# Itih5 (Inter-alpha-trypsin inhibitor heavy chain 5), Rattus norvegicus [A0A8I5ZZF0]

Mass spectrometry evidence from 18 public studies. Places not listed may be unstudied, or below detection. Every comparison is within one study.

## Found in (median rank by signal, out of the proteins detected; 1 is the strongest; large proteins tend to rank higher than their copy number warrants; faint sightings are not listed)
biotube graft; #660 of 1600 (1 study)
trigeminal ganglion; #1600 of 4800 (1 study)
kidney; #1800 of 6200 (4 studies, 1600 to 3000)
cochlea; #1100 of 2000 (1 study)
cerebellar white matter; #1800 of 4900 (1 study)
spinal cord; #2300 of 6700 (2 studies, 2000 to 2600)
skeletal muscle; #1700 of 3400 (1 study)
neurointermediate lobe of pituitary; #2600 of 7400 (2 studies, 2200 to 3000)
cerebellum molecular layer; #2300 of 5100 (1 study)
glomerulus; #2600 of 6200 (1 study)
heart; #2800 of 5500 (4 studies, 840 to 3700)
submandibular gland; #2900 of 4700 (1 study)
cerebral cortex; #2700 of 3900 (1 study)

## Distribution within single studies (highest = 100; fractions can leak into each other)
skeletal muscle 100, kidney 99, lung 49, testis 18

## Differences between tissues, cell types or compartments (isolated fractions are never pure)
Rattus norvegicus; testis vs kidney: 5.3× lower (n=4)